Proteins detected in a whole-cell extract of human Flp-In T-REx HEK293 cells

This is a whole-cell extract of human HEK293 cells engineered with the Flp-In T-REx system, which is used to make tetracycline-inducible tagged proteins. It was analysed without any purification as the input control for a set of affinity purifications of bromodomain proteins involved in DNA repair. It therefore gives a rough picture of the most abundant proteins in these cells, against which the pull-downs can be compared.

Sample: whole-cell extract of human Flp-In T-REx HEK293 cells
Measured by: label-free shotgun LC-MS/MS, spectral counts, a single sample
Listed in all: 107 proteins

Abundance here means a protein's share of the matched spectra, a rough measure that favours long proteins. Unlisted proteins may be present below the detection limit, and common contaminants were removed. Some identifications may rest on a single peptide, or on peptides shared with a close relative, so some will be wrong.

Gene	Protein name	Amount (%)
ENO1	Alpha-enolase	3.1
HSPD1	60 kDa heat shock protein, mitochondrial	3.1
TUBB	Tubulin beta chain	2.4
ATP5F1B	ATP synthase F(1) complex subunit beta, mitochondrial	2.3
CKB	Creatine kinase B-type	2.1
GAPDH	Glyceraldehyde-3-phosphate dehydrogenase	1.6
TUBB4B	Tubulin beta-4B chain	1.6
TUBB2A	Tubulin beta-2A chain	1.6
TUBB2B	Tubulin beta-2B chain	1.6
HSP90AB1	Heat shock protein HSP 90-beta	1.5
HSPA5	Endoplasmic reticulum chaperone BiP	1.5
EEF2	Elongation factor 2	1.5
CCT2	T-complex protein 1 subunit beta	1.3
NCL	Nucleolin	1.3
HSPA1B	Heat shock 70 kDa protein 1B	1.3
HSPA1A	Heat shock 70 kDa protein 1A	1.3
HSP90AA1	Heat shock protein HSP 90-alpha	1.2
HSPA8	Heat shock cognate 71 kDa protein	1.2
PKM	Pyruvate kinase PKM	1.2
UBA1	Ubiquitin-like modifier-activating enzyme 1	1.2
ACTB	Actin, cytoplasmic 1	1.2
ACTG1	Actin, cytoplasmic 2	1.2
NPM1	Nucleophosmin	1.1
TKT	Transketolase	1.1
ATP5F1A	ATP synthase F(1) complex subunit alpha, mitochondrial	0.98
HNRNPU	Heterogeneous nuclear ribonucleoprotein U	0.98
HNRNPK	Heterogeneous nuclear ribonucleoprotein K	0.88
TUBA1C	Tubulin alpha-1C chain	0.88
TUBA1A	Tubulin alpha-1A chain	0.88
TUBA1B	Tubulin alpha-1B chain	0.88
TUBB4A	Tubulin beta-4A chain	0.88
ALDOA	Fructose-bisphosphate aldolase A	0.88
MATR3	Matrin-3	0.88
GPI	Glucose-6-phosphate isomerase	0.79
Q13748		0.79
HSP90AB2P	Putative heat shock protein HSP 90-beta 2	0.69
EIF4A1	Eukaryotic initiation factor 4A-I	0.69
EEF1A1P5	Putative elongation factor 1-alpha-like 3	0.69
EEF1A1	Elongation factor 1-alpha 1	0.69
PHB1	Prohibitin 1	0.69
PDIA3	Protein disulfide-isomerase A3	0.69
HSP90B1	Endoplasmin	0.69
XRCC6	X-ray repair cross-complementing protein 6	0.69
RPN1	Dolichyl-diphosphooligosaccharide--protein glycosyltransferase subunit 1	0.69
PGK1	Phosphoglycerate kinase 1	0.69
XRCC5	X-ray repair cross-complementing protein 5	0.59
HNRNPA2B1	Heterogeneous nuclear ribonucleoproteins A2/B1	0.59
CANX	Calnexin	0.59
MDH2	Malate dehydrogenase, mitochondrial	0.59
CCT5	T-complex protein 1 subunit epsilon	0.59
TUBA4A	Tubulin alpha-4A chain	0.59
ILF2	Interleukin enhancer-binding factor 2	0.59
TUBA3E	Tubulin alpha-3E chain	0.59
KHSRP	Far upstream element-binding protein 2	0.49
HSP90AB3P	Putative heat shock protein HSP 90-beta-3	0.49
TUBB3	Tubulin beta-3 chain	0.49
CCT7	T-complex protein 1 subunit eta	0.49
GANAB	Neutral alpha-glucosidase AB	0.49
PTBP1	Polypyrimidine tract-binding protein 1	0.49
PABPC4	Polyadenylate-binding protein 4	0.49
HSPA2	Heat shock-related 70 kDa protein 2	0.49
HNRNPM	Heterogeneous nuclear ribonucleoprotein M	0.49
YWHAE	14-3-3 protein epsilon	0.49
CCT8	T-complex protein 1 subunit theta	0.39
TUBA8	Tubulin alpha-8 chain	0.39
TUBB6	Tubulin beta-6 chain	0.39
PARK7	Parkinson disease protein 7	0.39
DHX9	ATP-dependent RNA helicase A	0.39
SET	Protein SET	0.39
AK2	Adenylate kinase 2, mitochondrial	0.39
CCT4	T-complex protein 1 subunit delta	0.39
SPTAN1	Spectrin alpha chain, non-erythrocytic 1	0.39
TUFM	Elongation factor Tu, mitochondrial	0.39
CCT6A	T-complex protein 1 subunit zeta	0.39
PRDX2	Peroxiredoxin-2	0.39
SFPQ	Splicing factor, proline- and glutamine-rich	0.39
ETFA	Electron transfer flavoprotein subunit alpha, mitochondrial	0.39
PARP1	Poly [ADP-ribose] polymerase 1	0.39
FASN	Fatty acid synthase	0.39
LDHB	L-lactate dehydrogenase B chain	0.39
KPNB1	Importin subunit beta-1	0.29
H4C1	Histone H4	0.29
YWHAZ	14-3-3 protein zeta/delta	0.29
DYNC1H1	Cytoplasmic dynein 1 heavy chain 1	0.29
EIF4A2	Eukaryotic initiation factor 4A-II	0.29
TUBB8	Tubulin beta-8 chain	0.29
NONO	Non-POU domain-containing octamer-binding protein	0.29
PCBP2	Poly(rC)-binding protein 2	0.29
ACTBL2	Beta-actin-like protein 2	0.29
SND1	Staphylococcal nuclease domain-containing protein 1	0.29
HNRNPF	Heterogeneous nuclear ribonucleoprotein F	0.29
ACTA2	Actin, aortic smooth muscle	0.29
HNRNPA1	Heterogeneous nuclear ribonucleoprotein A1	0.29
GDI2	Rab GDP dissociation inhibitor beta	0.29
RBMX	RNA-binding motif protein, X chromosome	0.29
HSPA1L	Heat shock 70 kDa protein 1-like	0.29
GDI1	Rab GDP dissociation inhibitor alpha	0.29
CALR	Calreticulin	0.29
U2AF2	Splicing factor U2AF 65 kDa subunit	0.29
ACAT1	Acetyl-CoA acetyltransferase, mitochondrial	0.29
EIF4B	Eukaryotic translation initiation factor 4B	0.29
PABPC1	Polyadenylate-binding protein 1	0.29
MTHFD1	C-1-tetrahydrofolate synthase, cytoplasmic	0.29
ANXA5	Annexin A5	0.29
P4HB	Protein disulfide-isomerase	0.29
TUBB8B	Tubulin beta 8B	0.29
SRP68	Signal recognition particle subunit SRP68	0.29

The top of the list is made up of abundant housekeeping proteins: glycolytic enzymes such as enolase, GAPDH, pyruvate kinase and aldolase, heat shock chaperones, tubulins, translation elongation factors and mitochondrial ATP synthase subunits, which is what a crude cell extract should show. Creatine kinase B is prominent, consistent with its known high expression in HEK293 cells. Many tubulin and actin isoforms are called with similar counts because they share peptides, so these individual isoform assignments are uncertain.